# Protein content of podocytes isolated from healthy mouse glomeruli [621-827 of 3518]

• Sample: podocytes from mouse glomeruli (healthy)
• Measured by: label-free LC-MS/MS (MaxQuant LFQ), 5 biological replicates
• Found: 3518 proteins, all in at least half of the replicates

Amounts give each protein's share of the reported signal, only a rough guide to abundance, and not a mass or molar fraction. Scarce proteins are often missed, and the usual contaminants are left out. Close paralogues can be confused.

rank,gene,protein,share (%)
621,Rps17,Small ribosomal subunit protein eS17,0.024
622,Hspa12b,Heat shock 70 kDa protein 12B,0.024
623,Slc25a11,Mitochondrial 2-oxoglutarate/malate carrier protein,0.024
624,Napa,Alpha-soluble NSF attachment protein,0.024
625,Picalm,Phosphatidylinositol-binding clathrin assembly protein,0.024
626,Hnrnpul1,Heterogeneous nuclear ribonucleoprotein U-like protein 1,0.024
627,Hsd17b11,Estradiol 17-beta-dehydrogenase 11,0.024
628,Pcca,"Propionyl-CoA carboxylase alpha chain, mitochondrial",0.024
629,Psmc2,26S proteasome regulatory subunit 7,0.024
630,As3mt,Arsenite methyltransferase,0.024
631,Psmd11,26S proteasome non-ATPase regulatory subunit 11,0.023
632,Npr1,Atrial natriuretic peptide receptor 1,0.023
633,Pa2g4,Proliferation-associated protein 2G4,0.023
634,Rpl19,Large ribosomal subunit protein eL19,0.023
635,Dhx15,ATP-dependent RNA helicase DHX15,0.023
636,Nomo1,BOS complex subunit NOMO1,0.023
637,Slc25a12,"Electrogenic aspartate/glutamate antiporter SLC25A12, mitochondrial",0.023
638,Acadsb,"Short/branched chain specific acyl-CoA dehydrogenase, mitochondrial",0.023
639,Psma5,Proteasome subunit alpha type-5,0.023
640,Clip1,CAP-Gly domain-containing linker protein 1,0.023
641,Tmed2,Transmembrane emp24 domain-containing protein 2,0.023
642,Tor1aip1,Torsin-1A-interacting protein 1,0.023
643,Psme1,Proteasome activator complex subunit 1,0.023
644,Txndc5,Thioredoxin domain-containing protein 5,0.023
645,Aldh4a1,"Delta-1-pyrroline-5-carboxylate dehydrogenase, mitochondrial",0.023
646,Ddx21,Nucleolar RNA helicase 2,0.023
647,Fxr1,RNA-binding protein FXR1,0.022
648,Elmo1,Engulfment and cell motility protein 1,0.022
649,Ech1,"Delta(3,5)-Delta(2,4)-dienoyl-CoA isomerase, mitochondrial",0.022
650,Tm9sf3,Transmembrane 9 superfamily member 3,0.022
651,Itga2,Integrin alpha-2,0.022
652,Slc44a2,Choline transporter-like protein 2,0.022
653,Ckap5,Cytoskeleton-associated protein 5,0.022
654,Rpl26,Large ribosomal subunit protein uL24,0.022
655,Serpinb6b,NK13,0.022
656,Esd,S-formylglutathione hydrolase,0.022
657,Cpt2,"Carnitine O-palmitoyltransferase 2, mitochondrial",0.022
658,Cask,Peripheral plasma membrane protein CASK,0.022
659,Nap1l1,Nucleosome assembly protein 1-like 1,0.022
660,Sypl1,Synaptophysin-like protein 1,0.022
661,Kars1,Lysine--tRNA ligase,0.022
662,Fryl,FRY like transcription coactivator,0.022
663,Ap1b1,AP-1 complex subunit beta-1,0.022
664,Gpd1,"Glycerol-3-phosphate dehydrogenase [NAD(+)], cytoplasmic",0.022
665,Crocc,Rootletin,0.022
666,Col6a1,Collagen alpha-1(VI) chain,0.022
667,Idh3b,Isocitrate dehydrogenase,0.022
668,Lrrfip1,Leucine-rich repeat flightless-interacting protein 1,0.022
669,Copg1,Coatomer subunit gamma-1,0.022
670,Psmd3,26S proteasome non-ATPase regulatory subunit 3,0.022
671,Psmd1,26S proteasome non-ATPase regulatory subunit 1,0.022
672,Erap1,Endoplasmic reticulum aminopeptidase 1,0.022
673,Mgat5,"Alpha-1,6-mannosylglycoprotein 6-beta-N-acetylglucosaminyltransferase A",0.022
674,Gpx4,Phospholipid hydroperoxide glutathione peroxidase GPX4,0.022
675,Chd4,Chromodomain-helicase-DNA-binding protein 4,0.021
676,Gnas,Guanine nucleotide-binding protein G(s) subunit alpha isoforms short,0.021
677,Rala,Ras-related protein Ral-A,0.021
678,Akap12,A-kinase anchor protein 12,0.021
679,Arl8a,ADP-ribosylation factor-like protein 8A,0.021
680,Usp5,Ubiquitin carboxyl-terminal hydrolase 5,0.021
681,Mprip,Myosin phosphatase Rho-interacting protein,0.021
682,Psmb5,Proteasome subunit beta type-5,0.021
683,Psma1,Proteasome subunit alpha type-1,0.021
684,Snx2,Sorting nexin-2,0.021
685,Raly,RNA-binding protein Raly,0.021
686,Pc,"Pyruvate carboxylase, mitochondrial",0.021
687,Pard6b,Partitioning defective 6 homolog beta,0.021
688,Aldh3a2,Aldehyde dehydrogenase family 3 member A2,0.021
689,Gna13,Guanine nucleotide-binding protein subunit alpha-13,0.021
690,Upf1,Regulator of nonsense transcripts 1,0.021
691,Hdlbp,Vigilin,0.021
692,Dock7,Dedicator of cytokinesis protein 7,0.021
693,Ctnnal1,Alpha-catulin,0.021
694,Sf3b2,Splicing factor 3B subunit 2,0.02
695,Dst,Dystonin,0.02
696,Clic1,Chloride intracellular channel protein 1,0.02
697,Reep5,Receptor expression-enhancing protein 5,0.02
698,Ctnna1,Catenin alpha-1,0.02
699,Emc1,ER membrane protein complex subunit 1,0.02
700,Ktn1,Kinectin 1,0.02
701,Sun1,SUN domain-containing protein 1,0.02
702,Capn1,Calpain-1 catalytic subunit,0.02
703,Eif3b,Eukaryotic translation initiation factor 3 subunit B,0.02
704,Cd59a,CD59A glycoprotein,0.02
705,Rps15a,Small ribosomal subunit protein uS8,0.02
706,Psmc5,26S proteasome regulatory subunit 8,0.02
707,Atic,Bifunctional purine biosynthesis protein ATIC,0.02
708,Snrnp70,U1 small nuclear ribonucleoprotein 70 kDa,0.02
709,Dlg1,Disks large homolog 1,0.02
710,Srsf2,Serine/arginine-rich splicing factor 2,0.02
711,Psmd6,26S proteasome non-ATPase regulatory subunit 6,0.02
712,Fth1,Ferritin heavy chain,0.02
713,Vars1,Valine--tRNA ligase,0.02
714,Sec24c,"SEC24 homolog C, COPII coat complex component",0.02
715,Uqcrfs1,"Cytochrome b-c1 complex subunit Rieske, mitochondrial",0.019
716,Bcap31,B-cell receptor-associated protein 31,0.019
717,Smarca5,SWI/SNF-related matrix-associated actin-dependent regulator of chromatin subfamily A member 5,0.019
718,Eif2s1,Eukaryotic translation initiation factor 2 subunit 1,0.019
719,Eif3l,Eukaryotic translation initiation factor 3 subunit L,0.019
720,Ruvbl2,RuvB-like 2,0.019
721,Elmo2,Engulfment and cell motility protein 2,0.019
722,Epn3,Epsin-3,0.019
723,Twf1,Twinfilin-1,0.019
724,Ndufa8,NADH dehydrogenase [ubiquinone] 1 alpha subcomplex subunit 8,0.019
725,Csde1,Cold shock domain-containing protein E1,0.019
726,Tjp2,Tight junction protein 2,0.019
727,Tmed9,Transmembrane emp24 domain-containing protein 9,0.019
728,Ndufa10,"NADH dehydrogenase [ubiquinone] 1 alpha subcomplex subunit 10, mitochondrial",0.019
729,Ranbp2,E3 SUMO-protein ligase RanBP2,0.019
730,Rplp2,Large ribosomal subunit protein P2,0.019
731,Rps6ka3,Ribosomal protein S6 kinase alpha-3,0.019
732,Lamp2,Lysosome-associated membrane glycoprotein 2,0.019
733,Uso1,General vesicular transport factor p115,0.019
734,Ndufv3,NADH:ubiquinone oxidoreductase core subunit V3,0.019
735,Tmed7,Transmembrane emp24 domain-containing protein 7,0.019
736,Snrpd1,Small nuclear ribonucleoprotein Sm D1,0.019
737,Col6a2,Collagen alpha-2(VI) chain,0.019
738,Fhl2,Four and a half LIM domains protein 2,0.019
739,Dctn2,Dynactin subunit 2,0.019
740,Xpo1,Exportin-1,0.019
741,Skp1,S-phase kinase-associated protein 1,0.019
742,Dync1li1,Cytoplasmic dynein 1 light intermediate chain 1,0.019
743,Gcn1,Stalled ribosome sensor GCN1,0.019
744,Kank2,KN motif and ankyrin repeat domain-containing protein 2,0.018
745,Dnajb11,DnaJ homolog subfamily B member 11,0.018
746,Arpc3,Actin-related protein 2/3 complex subunit 3,0.018
747,Col4a3,Collagen alpha-3(IV) chain,0.018
748,Tspan5,Tetraspanin-5,0.018
749,Cpq,Carboxypeptidase Q,0.018
750,Txnl1,Thioredoxin-like protein 1,0.018
751,Npepps,Puromycin-sensitive aminopeptidase,0.018
752,Prkacb,cAMP-dependent protein kinase catalytic subunit beta,0.018
753,Rpl36,Large ribosomal subunit protein eL36,0.018
754,Ubtf,Nucleolar transcription factor 1,0.018
755,Rcn2,Reticulocalbin-2,0.018
756,Hsd17b12,Very-long-chain 3-oxoacyl-CoA reductase,0.018
757,Acad9,"Complex I assembly factor ACAD9, mitochondrial",0.018
758,Elavl1,ELAV-like protein 1,0.018
759,Oat,"Ornithine aminotransferase, mitochondrial",0.018
760,Idh1,Isocitrate dehydrogenase [NADP] cytoplasmic,0.018
761,Myl12b,Myosin regulatory light chain 12B,0.018
762,Ivd,"Isovaleryl-CoA dehydrogenase, mitochondrial",0.018
763,Prkci,Protein kinase C iota type,0.018
764,Naxd,ATP-dependent (S)-NAD(P)H-hydrate dehydratase,0.018
765,Vapa,Vesicle-associated membrane protein-associated protein A,0.018
766,Ndufs2,"NADH dehydrogenase [ubiquinone] iron-sulfur protein 2, mitochondrial",0.018
767,Snrpd3,Small nuclear ribonucleoprotein Sm D3,0.018
768,Ckap4,Cytoskeleton-associated protein 4,0.018
769,Alyref/Alyref2,THO complex subunit 4,0.017
770,Atp1b1,Sodium/potassium-transporting ATPase subunit beta-1,0.017
771,Ppp1r12a,Protein phosphatase 1 regulatory subunit 12A,0.017
772,Usp9x,Ubiquitin carboxyl-terminal hydrolase 9X,0.017
773,Chchd3,MICOS complex subunit Mic19,0.017
774,Ptges3,Prostaglandin E synthase 3,0.017
775,Ndufb10,NADH dehydrogenase [ubiquinone] 1 beta subcomplex subunit 10,0.017
776,Ruvbl1,RuvB-like 1,0.017
777,Dusp3,Dual specificity protein phosphatase 3,0.017
778,Rbmxl1,"RNA binding motif protein, X-linked-like-1",0.017
779,Arf4,ADP-ribosylation factor 4,0.017
780,Snx6,Sorting nexin-6,0.017
781,Gsr,"Glutathione reductase, mitochondrial",0.017
782,Csrp2,Cysteine and glycine-rich protein 2,0.017
783,Bcat2,"Branched-chain-amino-acid aminotransferase, mitochondrial",0.017
784,Ostf1,Osteoclast-stimulating factor 1,0.017
785,Mesd,LRP chaperone MESD,0.017
786,Rock1,Rho-associated protein kinase 1,0.017
787,Mtch1,Mitochondrial carrier homolog 1,0.017
788,Ap1m1,AP-1 complex subunit mu-1,0.017
789,Ugp2,UTP--glucose-1-phosphate uridylyltransferase,0.017
790,Rpl24,Large ribosomal subunit protein eL24,0.017
791,Atp6v1b2,"V-type proton ATPase subunit B, brain isoform",0.017
792,Rars1,"Arginine--tRNA ligase, cytoplasmic",0.017
793,F11r,Junctional adhesion molecule A,0.017
794,Psmd13,26S proteasome non-ATPase regulatory subunit 13,0.017
795,Hadh,"Hydroxyacyl-coenzyme A dehydrogenase, mitochondrial",0.017
796,Vat1,Synaptic vesicle membrane protein VAT-1 homolog,0.017
797,Lrrc59,Leucine-rich repeat-containing protein 59,0.017
798,Cyp2s1,Cytochrome P450 2S1,0.017
799,Psmc6,26S proteasome regulatory subunit 10B,0.016
800,Khsrp,Far upstream element-binding protein 2,0.016
801,Lnpep,Leucyl-cystinyl aminopeptidase,0.016
802,Tgm2,Protein-glutamine gamma-glutamyltransferase 2,0.016
803,Znf185,Zinc finger protein 185,0.016
804,Mthfd1,"C-1-tetrahydrofolate synthase, cytoplasmic",0.016
805,Rbm8a,RNA-binding protein 8A,0.016
806,Eef1b,Elongation factor 1-beta,0.016
807,Hnrnpa3,Heterogeneous nuclear ribonucleoprotein A3,0.016
808,Flii,Protein flightless-1 homolog,0.016
809,Rps27,Small ribosomal subunit protein eS27,0.016
810,Ero1a,ERO1-like protein alpha,0.016
811,Kank1,KN motif and ankyrin repeat domains 1,0.016
812,Eci2,Enoyl-CoA delta isomerase 2,0.016
813,Slk,STE20-like serine/threonine-protein kinase,0.016
814,Pcyox1,Prenylcysteine oxidase 1,0.016
815,Cenpv,Centromere protein V,0.016
816,Cmtm7,CKLF-like MARVEL transmembrane domain-containing protein 7,0.016
817,Zc3h7b,Zinc finger CCCH type containing 7B,0.016
818,Lpp,Lipoma-preferred partner homolog,0.016
819,Dnajc3,DnaJ homolog subfamily C member 3,0.016
820,Psmc3,26S proteasome regulatory subunit 6A,0.016
821,Psma7,Proteasome subunit alpha type-7,0.016
822,Sema3g,Semaphorin-3G,0.016
823,Cfl2,Cofilin-2,0.016
824,Srrt,Serrate RNA effector molecule homolog,0.016
825,Dbt,"Lipoamide acyltransferase component of branched-chain alpha-keto acid dehydrogenase complex, mitochondrial",0.016
826,Stat3,Signal transducer and activator of transcription 3,0.016
827,Scrn2,Secernin-2,0.016